## NECAP1, Adaptin ear-binding coat-associated protein 1, Sus scrofa

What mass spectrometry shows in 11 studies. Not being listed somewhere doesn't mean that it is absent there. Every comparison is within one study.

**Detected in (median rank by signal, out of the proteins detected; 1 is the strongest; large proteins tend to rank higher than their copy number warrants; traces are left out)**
oocytes — rank 200 of 1700 (1 study)
pituitary gland — rank 500 of 6400 (1 study)
cerebral cortex — rank 850 of 4600 (1 study)
caudate nucleus — rank 1000 of 5100 (1 study)
pancreas — rank 1400 of 6500 (2 studies, 1300 to 1400)
pancreatic ductal organoids — rank 2500 of 8300 (1 study)
jejunum — rank 1900 of 3500 (1 study)
lung — rank 2700 of 6100 (1 study)
longissimus dorsi muscle — rank 2600 of 5100 (1 study)
duodenum — rank 2400 of 3500 (1 study)
liver — rank 3400 of 5600 (1 study)
anterior pituitary cells — rank 4000 of 6400 (1 study)